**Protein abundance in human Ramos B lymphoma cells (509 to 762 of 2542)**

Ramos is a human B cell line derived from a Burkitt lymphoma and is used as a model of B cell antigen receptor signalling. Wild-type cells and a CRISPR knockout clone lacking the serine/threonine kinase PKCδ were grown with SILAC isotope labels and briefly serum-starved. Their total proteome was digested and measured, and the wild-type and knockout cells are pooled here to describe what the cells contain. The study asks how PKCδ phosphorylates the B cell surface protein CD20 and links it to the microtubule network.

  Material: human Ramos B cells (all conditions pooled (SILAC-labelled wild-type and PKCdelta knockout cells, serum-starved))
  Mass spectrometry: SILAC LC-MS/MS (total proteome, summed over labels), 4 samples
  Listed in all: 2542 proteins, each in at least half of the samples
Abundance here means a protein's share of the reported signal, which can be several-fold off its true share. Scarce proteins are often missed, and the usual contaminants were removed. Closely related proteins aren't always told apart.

| Rank | Symbol | Description | Amount (ppm) | Seen in |
| --- | --- | --- | --- | --- |
| 509 | ABRACL | Costars family protein ABRACL | 220 | 4/4 |
| 510 | IPO5 | Importin-5 | 220 | 4/4 |
| 511 | PDHB | Pyruvate dehydrogenase E1 component subunit beta, mitochondrial | 220 | 4/4 |
| 512 | EIF4B | Eukaryotic translation initiation factor 4B | 220 | 4/4 |
| 513 | EIF5B | Eukaryotic translation initiation factor 5B | 220 | 4/4 |
| 514 | UBE2L3/UBE2L5 | Ubiquitin-conjugating enzyme E2 L3 | 220 | 4/4 |
| 515 | SRRM2 | Serine/arginine repetitive matrix protein 2 | 220 | 4/4 |
| 516 | ANXA7 | Annexin A7 | 220 | 4/4 |
| 517 | CYCS | Cytochrome c | 210 | 4/4 |
| 518 | UBE2V1 | Ubiquitin-conjugating enzyme E2 variant 1 | 210 | 4/4 |
| 519 | GMPS | GMP synthase [glutamine-hydrolyzing] | 210 | 4/4 |
| 520 | B2M | Beta-2-microglobulin | 210 | 4/4 |
| 521 | MAT2A | S-adenosylmethionine synthase isoform type-2 | 210 | 4/4 |
| 522 | SF3A3 | Splicing factor 3A subunit 3 | 210 | 4/4 |
| 523 | SRM | Spermidine synthase | 210 | 4/4 |
| 524 | HM13 | Signal peptide peptidase | 210 | 4/4 |
| 525 | TUBA4A | Tubulin alpha-4A chain | 210 | 4/4 |
| 526 | AASDHPPT | L-aminoadipate-semialdehyde dehydrogenase-phosphopantetheinyl transferase | 200 | 4/4 |
| 527 | ANXA4 | Annexin A4 | 200 | 4/4 |
| 528 | SLIRP | SRA stem-loop-interacting RNA-binding protein, mitochondrial | 200 | 4/4 |
| 529 | RTRAF | RNA transcription, translation and transport factor protein | 200 | 4/4 |
| 530 | PRPS1 | Ribose-phosphate pyrophosphokinase 1 | 200 | 4/4 |
| 531 | EIF3H | Eukaryotic translation initiation factor 3 subunit H | 200 | 4/4 |
| 532 | SNRPF | Small nuclear ribonucleoprotein F | 200 | 4/4 |
| 533 | GLS | Glutaminase kidney isoform, mitochondrial | 200 | 4/4 |
| 534 | HPRT1 | Hypoxanthine-guanine phosphoribosyltransferase | 200 | 4/4 |
| 535 | COPA | Coatomer subunit alpha | 200 | 4/4 |
| 536 | CRIP1 | Cysteine-rich protein 1 | 200 | 4/4 |
| 537 | GRB2 | Growth factor receptor-bound protein 2 | 200 | 4/4 |
| 538 | U2AF1 | Splicing factor U2AF 35 kDa subunit | 190 | 4/4 |
| 539 | ELOB | Elongin-B | 190 | 4/4 |
| 540 | VDAC3 | Non-selective voltage-gated ion channel VDAC3 | 190 | 4/4 |
| 541 | SF3B2 | Splicing factor 3B subunit 2 | 190 | 4/4 |
| 542 | LBR | Delta(14)-sterol reductase LBR | 190 | 4/4 |
| 543 | PDIA4 | Protein disulfide-isomerase A4 | 190 | 4/4 |
| 544 | TRA2B | Transformer-2 protein homolog beta | 190 | 4/4 |
| 545 | ATP1B3 | Sodium/potassium-transporting ATPase subunit beta-3 | 190 | 4/4 |
| 546 | RALY | RNA-binding protein Raly | 190 | 4/4 |
| 547 | WDR1 | WD repeat-containing protein 1 | 190 | 4/4 |
| 548 | SMARCA5 | SWI/SNF-related matrix-associated actin-dependent regulator of chromatin subfamily A member 5 | 190 | 4/4 |
| 549 | DDX19A | ATP-dependent RNA helicase DDX19A | 190 | 4/4 |
| 550 | LONP1 | Lon protease homolog, mitochondrial | 190 | 4/4 |
| 551 | PPP2CA/PPP2CB | Serine/threonine-protein phosphatase 2A catalytic subunit alpha isoform | 190 | 4/4 |
| 552 | CPNE3 | Copine-3 | 180 | 4/4 |
| 553 | NDUFAB1 | Acyl carrier protein, mitochondrial | 180 | 4/4 |
| 554 | PSMD6 | 26S proteasome non-ATPase regulatory subunit 6 | 180 | 4/4 |
| 555 | PSMB3 | Proteasome subunit beta type-3 | 180 | 4/4 |
| 556 | HLA-DRB1 | HLA class II histocompatibility antigen, DRB1 beta chain | 180 | 4/4 |
| 557 | SRRT | Serrate RNA effector molecule homolog | 180 | 4/4 |
| 558 | IDE | Insulin-degrading enzyme | 180 | 4/4 |
| 559 | TUBB3 | Tubulin beta-3 chain | 180 | 4/4 |
| 560 | BLMH | Bleomycin hydrolase | 180 | 4/4 |
| 561 | UBE2I | SUMO-conjugating enzyme UBC9 | 180 | 4/4 |
| 562 | GSR | Glutathione reductase, mitochondrial | 180 | 4/4 |
| 563 | FH | Fumarate hydratase, mitochondrial | 180 | 4/4 |
| 564 | IPO7 | Importin-7 | 180 | 4/4 |
| 565 | VARS1 | Valine--tRNA ligase | 180 | 4/4 |
| 566 | ATP5PB | ATP synthase peripheral stalk subunit b, mitochondrial | 170 | 4/4 |
| 567 | EPB41L2 | Band 4.1-like protein 2 | 170 | 4/4 |
| 568 | GLRX | Glutaredoxin-1 | 170 | 4/4 |
| 569 | NUDT5 | ADP-sugar pyrophosphatase | 170 | 4/4 |
| 570 | PFKM | ATP-dependent 6-phosphofructokinase, muscle type | 170 | 4/4 |
| 571 | SNRNP70 | U1 small nuclear ribonucleoprotein 70 kDa | 170 | 4/4 |
| 572 | HDAC1 | Histone deacetylase 1 | 170 | 4/4 |
| 573 | ANXA11 | Annexin A11 | 170 | 4/4 |
| 574 | ABCF1 | ATP-binding cassette sub-family F member 1 | 170 | 4/4 |
| 575 | PSME2 | Proteasome activator complex subunit 2 | 170 | 4/4 |
| 576 | SOD2 | Superoxide dismutase [Mn], mitochondrial | 170 | 4/4 |
| 577 | EIF3D | Eukaryotic translation initiation factor 3 subunit D | 170 | 4/4 |
| 578 | CD74 | HLA class II histocompatibility antigen gamma chain | 170 | 4/4 |
| 579 | BRIX1 | Ribosome biogenesis protein BRX1 homolog | 170 | 4/4 |
| 580 | EIF3K | Eukaryotic translation initiation factor 3 subunit K | 170 | 4/4 |
| 581 | HAT1 | Histone acetyltransferase type B catalytic subunit | 170 | 4/4 |
| 582 | TTLL12 | Tubulin--tyrosine ligase-like protein 12 | 160 | 4/4 |
| 583 | RPL34 | Large ribosomal subunit protein eL34 | 160 | 4/4 |
| 584 | MZB1 | Marginal zone B- and B1-cell-specific protein | 160 | 4/4 |
| 585 | ECHS1 | Enoyl-CoA hydratase, mitochondrial | 160 | 4/4 |
| 586 | SRP9 | Signal recognition particle 9 kDa protein | 160 | 4/4 |
| 587 | PDCD11 | Protein RRP5 homolog | 160 | 4/4 |
| 588 | CYB5B | Cytochrome b5 type B | 160 | 4/4 |
| 589 | CSDE1 | Cold shock domain-containing protein E1 | 160 | 4/4 |
| 590 | DKC1 | H/ACA ribonucleoprotein complex subunit DKC1 | 160 | 4/4 |
| 591 | RCC1 | Regulator of chromosome condensation | 160 | 4/4 |
| 592 | ATP6V1A | V-type proton ATPase catalytic subunit A | 160 | 4/4 |
| 593 | RBBP7 | Histone-binding protein RBBP7 | 160 | 4/4 |
| 594 | RPN1 | Dolichyl-diphosphooligosaccharide--protein glycosyltransferase subunit 1 | 160 | 4/4 |
| 595 | PCMT1 | Protein-L-isoaspartate(D-aspartate) O-methyltransferase | 160 | 4/4 |
| 596 | RBM39 | RNA-binding protein 39 | 150 | 4/4 |
| 597 | NAMPT | Nicotinamide phosphoribosyltransferase | 150 | 4/4 |
| 598 | DDX18 | ATP-dependent RNA helicase DDX18 | 150 | 4/4 |
| 599 | CTPS1 | CTP synthase 1 | 150 | 4/4 |
| 600 | BCLAF1 | Bcl-2-associated transcription factor 1 | 150 | 4/4 |
| 601 | CDK1 | Cyclin-dependent kinase 1 | 150 | 4/4 |
| 602 | STRAP | Serine-threonine kinase receptor-associated protein | 150 | 4/4 |
| 603 | VPS35 | Vacuolar protein sorting-associated protein 35 | 150 | 4/4 |
| 604 | RPL36AL/RPL36A | Ribosomal protein eL42-like | 150 | 4/4 |
| 605 | UPF1 | Regulator of nonsense transcripts 1 | 150 | 4/4 |
| 606 | SARNP | SAP domain-containing ribonucleoprotein | 150 | 4/4 |
| 607 | FARSA | Phenylalanine--tRNA ligase alpha subunit | 150 | 4/4 |
| 608 | MT-CO2 | Cytochrome c oxidase subunit 2 | 150 | 4/4 |
| 609 | COPG1 | Coatomer subunit gamma-1 | 150 | 4/4 |
| 610 | GTF2I | General transcription factor II-I | 150 | 4/4 |
| 611 | PRPF8 | Pre-mRNA-processing-splicing factor 8 | 150 | 4/4 |
| 612 | PAK2 | Serine/threonine-protein kinase PAK 2 | 150 | 4/4 |
| 613 | BCCIP | BRCA2 and CDKN1A-interacting protein | 150 | 4/4 |
| 614 | SAR1A | Small COPII coat GTPase SAR1A | 150 | 4/4 |
| 615 | ANP32E | Acidic leucine-rich nuclear phosphoprotein 32 family member E | 150 | 4/4 |
| 616 | DNM1L | Dynamin-1-like protein | 150 | 4/4 |
| 617 | CCAR2 | Cell cycle and apoptosis regulator protein 2 | 150 | 4/4 |
| 618 | POLRMT | DNA-directed RNA polymerase, mitochondrial | 150 | 4/4 |
| 619 | NPEPPS | Puromycin-sensitive aminopeptidase | 150 | 4/4 |
| 620 | DLST | Dihydrolipoyllysine-residue succinyltransferase component of 2-oxoglutarate dehydrogenase complex, mitochondrial | 150 | 4/4 |
| 621 | CSNK2B | Casein kinase II subunit beta | 150 | 4/4 |
| 622 | TMPO | Lamina-associated polypeptide 2, isoform alpha | 150 | 4/4 |
| 623 | EIF3J | Eukaryotic translation initiation factor 3 subunit J | 150 | 4/4 |
| 624 | EIF2S2 | Eukaryotic translation initiation factor 2 subunit 2 | 140 | 4/4 |
| 625 | APEH | Acylamino-acid-releasing enzyme | 140 | 4/4 |
| 626 | ADH5 | Alcohol dehydrogenase class-3 | 140 | 4/4 |
| 627 | DDX39A | ATP-dependent RNA helicase DDX39A | 140 | 4/4 |
| 628 | ALDH2 | Aldehyde dehydrogenase, mitochondrial | 140 | 4/4 |
| 629 | ETFB | Electron transfer flavoprotein subunit beta | 140 | 4/4 |
| 630 | MTPN | Myotrophin | 140 | 4/4 |
| 631 | SEPTIN7 | Septin-7 | 140 | 4/4 |
| 632 | CDC37 | Hsp90 co-chaperone Cdc37 | 140 | 4/4 |
| 633 | RAD23B | UV excision repair protein RAD23 homolog B | 140 | 4/4 |
| 634 | MTCH2 | Mitochondrial carrier homolog 2 | 140 | 4/4 |
| 635 | NDUFS1 | NADH-ubiquinone oxidoreductase 75 kDa subunit, mitochondrial | 130 | 4/4 |
| 636 | CHD4 | Chromodomain-helicase-DNA-binding protein 4 | 130 | 4/4 |
| 637 | OXCT1 | Succinyl-CoA:3-ketoacid coenzyme A transferase 1, mitochondrial | 130 | 4/4 |
| 638 | PFDN2 | Prefoldin subunit 2 | 130 | 4/4 |
| 639 | PABPC4 | Polyadenylate-binding protein 4 | 130 | 4/4 |
| 640 | NUDT21 | Cleavage and polyadenylation specificity factor subunit 5 | 130 | 4/4 |
| 641 | IDH3B | Isocitrate dehydrogenase [NAD] subunit beta, mitochondrial | 130 | 4/4 |
| 642 | ACTR1A | Alpha-centractin | 130 | 4/4 |
| 643 | EIF4G2 | Eukaryotic translation initiation factor 4 gamma 2 | 130 | 4/4 |
| 644 | KTN1 | Kinectin | 130 | 4/4 |
| 645 | SEPTIN6 | Septin-6 | 130 | 4/4 |
| 646 | FDPS | Farnesyl pyrophosphate synthase | 130 | 4/4 |
| 647 | KIF5B | Kinesin-1 heavy chain | 130 | 4/4 |
| 648 | FERMT3 | Fermitin family homolog 3 | 130 | 4/4 |
| 649 | AIMP1 | Aminoacyl tRNA synthase complex-interacting multifunctional protein 1 | 130 | 4/4 |
| 650 | RBM8A | RNA-binding protein 8A | 130 | 4/4 |
| 651 | VTA1 | Vacuolar protein sorting-associated protein VTA1 homolog | 130 | 4/4 |
| 652 | BZW1 | eIF5-mimic protein 2 | 130 | 4/4 |
| 653 | DOCK2 | Dedicator of cytokinesis protein 2 | 130 | 4/4 |
| 654 | KIFC1 | Kinesin-like protein KIFC1 | 130 | 4/4 |
| 655 | PSMD7 | 26S proteasome non-ATPase regulatory subunit 7 | 130 | 4/4 |
| 656 | SEPTIN9 | Septin-9 | 120 | 4/4 |
| 657 | SAFB | Scaffold attachment factor B1 | 120 | 4/4 |
| 658 | FMC1/LUC7L2 | Protein FMC1 homolog | 120 | 4/4 |
| 659 | B4DLN1 | Mitochondrial dicarboxylate carrier | 120 | 4/4 |
| 660 | PPM1G | Protein phosphatase 1G | 120 | 4/4 |
| 661 | ARPC1B | Actin-related protein 2/3 complex subunit 1B | 120 | 4/4 |
| 662 | TMX1 | Thioredoxin-related transmembrane protein 1 | 120 | 4/4 |
| 663 | API5 | Apoptosis inhibitor 5 | 120 | 4/4 |
| 664 | AIMP2 | Aminoacyl tRNA synthase complex-interacting multifunctional protein 2 | 120 | 4/4 |
| 665 | PDLIM1 | PDZ and LIM domain protein 1 | 120 | 4/4 |
| 666 | FKBP1A | Peptidyl-prolyl cis-trans isomerase FKBP1A | 120 | 4/4 |
| 667 | COPB1 | Coatomer subunit beta | 120 | 4/4 |
| 668 | GRPEL1 | GrpE protein homolog 1, mitochondrial | 120 | 4/4 |
| 669 | PRKCSH | Glucosidase 2 subunit beta | 120 | 4/4 |
| 670 | DDX24 | ATP-dependent RNA helicase DDX24 | 120 | 4/4 |
| 671 | FKBP3 | Peptidyl-prolyl cis-trans isomerase FKBP3 | 120 | 4/4 |
| 672 | AIFM1 | Apoptosis-inducing factor 1, mitochondrial | 120 | 4/4 |
| 673 | RTF2 | Replication termination factor 2 | 120 | 4/4 |
| 674 | LPXN | Leupaxin | 120 | 4/4 |
| 675 | TWF2 | Twinfilin-2 | 120 | 4/4 |
| 676 | SRSF9 | Serine/arginine-rich splicing factor 9 | 120 | 4/4 |
| 677 | MSL3 | MSL complex subunit 3 | 120 | 4/4 |
| 678 | DNAJC9 | DnaJ homolog subfamily C member 9 | 120 | 4/4 |
| 679 | EWSR1 | RNA-binding protein EWS | 120 | 4/4 |
| 680 | HLA-B | HLA class I histocompatibility antigen, B alpha chain | 120 | 4/4 |
| 681 | RHOG | Rho-related GTP-binding protein RhoG | 110 | 4/4 |
| 682 | SWAP70 | Switch-associated protein 70 | 110 | 4/4 |
| 683 | DDT/DDTL | D-dopachrome decarboxylase | 110 | 4/4 |
| 684 | VRK1 | Serine/threonine-protein kinase VRK1 | 110 | 4/4 |
| 685 | RAB5C | Ras-related protein Rab-5C | 110 | 4/4 |
| 686 | INTS10 | Integrator complex subunit 10 | 110 | 3/4 |
| 687 | CNBP | CCHC-type zinc finger nucleic acid binding protein | 110 | 4/4 |
| 688 | HK2 | Hexokinase-2 | 110 | 4/4 |
| 689 | ANXA2/ANXA2P2 | Annexin A2 | 110 | 4/4 |
| 690 | MTHFD1L | Monofunctional C1-tetrahydrofolate synthase, mitochondrial | 110 | 4/4 |
| 691 | ATP5PD | ATP synthase peripheral stalk subunit d, mitochondrial | 110 | 4/4 |
| 692 | CYFIP2 | Cytoplasmic FMR1-interacting protein 2 | 110 | 4/4 |
| 693 | XPNPEP1 | Xaa-Pro aminopeptidase 1 | 110 | 4/4 |
| 694 | UBA2 | SUMO-activating enzyme subunit 2 | 110 | 4/4 |
| 695 | ATP5F1D | ATP synthase F(1) complex subunit delta, mitochondrial | 110 | 4/4 |
| 696 | ATP2A2 | Sarcoplasmic/endoplasmic reticulum calcium ATPase 2 | 110 | 4/4 |
| 697 | PMPCB | Mitochondrial-processing peptidase subunit beta | 110 | 4/4 |
| 698 | TARDBP | TAR DNA-binding protein 43 | 110 | 4/4 |
| 699 | MRTO4 | mRNA turnover protein 4 homolog | 110 | 4/4 |
| 700 | H2AC1/H2AX | Histone H2A type 1-A | 110 | 4/4 |
| 701 | PSMD13 | 26S proteasome non-ATPase regulatory subunit 13 | 110 | 4/4 |
| 702 | HNRNPUL2 | Heterogeneous nuclear ribonucleoprotein U-like protein 2 | 110 | 4/4 |
| 703 | CPSF6 | Cleavage and polyadenylation specificity factor subunit 6 | 110 | 4/4 |
| 704 | PDHA1 | Pyruvate dehydrogenase E1 component subunit alpha, somatic form, mitochondrial | 110 | 4/4 |
| 705 | NAA10 | N-alpha-acetyltransferase 10 | 110 | 4/4 |
| 706 | CIAPIN1 | Anamorsin | 110 | 4/4 |
| 707 | NMT1 | Glycylpeptide N-tetradecanoyltransferase 1 | 110 | 4/4 |
| 708 | ATXN10 | Ataxin-10 | 110 | 4/4 |
| 709 | MAP4 | Microtubule-associated protein 4 | 100 | 4/4 |
| 710 | EIF4E | Eukaryotic translation initiation factor 4E | 100 | 4/4 |
| 711 | RAB10 | Ras-related protein Rab-10 | 100 | 4/4 |
| 712 | HK1 | Hexokinase-1 | 100 | 4/4 |
| 713 | VPS4A | Vacuolar protein sorting-associated protein 4A | 100 | 4/4 |
| 714 | DDX6 | Probable ATP-dependent RNA helicase DDX6 | 100 | 4/4 |
| 715 | SEPTIN2 | Septin-2 | 100 | 4/4 |
| 716 | PSMD4 | 26S proteasome non-ATPase regulatory subunit 4 | 100 | 4/4 |
| 717 | TXNL1 | Thioredoxin-like protein 1 | 100 | 4/4 |
| 718 | SMC2 | Structural maintenance of chromosomes protein 2 | 100 | 4/4 |
| 719 | ARCN1 | Coatomer subunit delta | 100 | 4/4 |
| 720 | PSMD12 | 26S proteasome non-ATPase regulatory subunit 12 | 100 | 4/4 |
| 721 | TTC1 | Tetratricopeptide repeat protein 1 | 100 | 4/4 |
| 722 | AP1B1 | AP-1 complex subunit beta-1 | 100 | 4/4 |
| 723 | PFDN6 | Prefoldin subunit 6 | 100 | 4/4 |
| 724 | CSNK2A1/CSNK2A3 | Casein kinase II subunit alpha | 100 | 4/4 |
| 725 | PSMG1 | Proteasome assembly chaperone 1 | 100 | 4/4 |
| 726 | UBE2M | NEDD8-conjugating enzyme Ubc12 | 99 | 4/4 |
| 727 | SF3A2 | Splicing factor 3A subunit 2 | 99 | 4/4 |
| 728 | EMG1 | Ribosomal RNA small subunit methyltransferase NEP1 | 99 | 4/4 |
| 729 | SYPL1 | Synaptophysin-like protein 1 | 98 | 4/4 |
| 730 | GNAI2 | Guanine nucleotide-binding protein G(i) subunit alpha-2 | 98 | 4/4 |
| 731 | SRSF6 | Serine/arginine-rich splicing factor 6 | 98 | 4/4 |
| 732 | MBNL1/MBNL2 | Muscleblind-like protein 1 | 98 | 4/4 |
| 733 | EHD1 | EH domain-containing protein 1 | 97 | 4/4 |
| 734 | ATP6V1B2 | V-type proton ATPase subunit B, brain isoform | 97 | 4/4 |
| 735 | EEF1E1 | Eukaryotic translation elongation factor 1 epsilon-1 | 96 | 4/4 |
| 736 | SNRPG/SNRPGP15 | Small nuclear ribonucleoprotein G | 96 | 4/4 |
| 737 | DIAPH1 | Protein diaphanous homolog 1 | 96 | 4/4 |
| 738 | ARMT1 | Damage-control phosphatase ARMT1 | 96 | 4/4 |
| 739 | DNPH1 | 5-hydroxymethyl-dUMP N-hydrolase | 96 | 4/4 |
| 740 | USP5 | Ubiquitin carboxyl-terminal hydrolase 5 | 96 | 4/4 |
| 741 | THRAP3 | Thyroid hormone receptor-associated protein 3 | 95 | 4/4 |
| 742 | USP10 | Ubiquitin carboxyl-terminal hydrolase 10 | 95 | 4/4 |
| 743 | VAPA | Vesicle-associated membrane protein-associated protein A | 95 | 4/4 |
| 744 | USP7 | Ubiquitin carboxyl-terminal hydrolase 7 | 95 | 4/4 |
| 745 | DRG1 | Developmentally-regulated GTP-binding protein 1 | 94 | 4/4 |
| 746 | RO60 | RNA-binding protein RO60 | 94 | 4/4 |
| 747 | HSPB1 | Heat shock protein beta-1 | 94 | 4/4 |
| 748 | PUF60 | Poly(U)-binding-splicing factor PUF60 | 93 | 4/4 |
| 749 | DCTN2 | Dynactin subunit 2 | 93 | 4/4 |
| 750 | ARL3 | ADP-ribosylation factor-like protein 3 | 92 | 4/4 |
| 751 | CAPN1 | Calpain-1 catalytic subunit | 92 | 4/4 |
| 752 | TPR | Nucleoprotein TPR | 91 | 4/4 |
| 753 | PSMD8 | 26S proteasome non-ATPase regulatory subunit 8 | 91 | 4/4 |
| 754 | ADK | Adenosine kinase | 91 | 4/4 |
| 755 | EDC4 | Enhancer of mRNA-decapping protein 4 | 91 | 4/4 |
| 756 | SRSF10 | Serine/arginine-rich splicing factor 10 | 90 | 4/4 |
| 757 | G3BP2 | Ras GTPase-activating protein-binding protein 2 | 90 | 4/4 |
| 758 | DBN1 | Drebrin | 90 | 4/4 |
| 759 | TOMM70 | Mitochondrial import receptor subunit TOM70 | 90 | 4/4 |
| 760 | DCK | Deoxycytidine kinase | 89 | 4/4 |
| 761 | GABARAPL2 | Gamma-aminobutyric acid receptor-associated protein-like 2 | 89 | 4/4 |
| 762 | PTPN1 | Tyrosine-protein phosphatase non-receptor type 1 | 88 | 4/4 |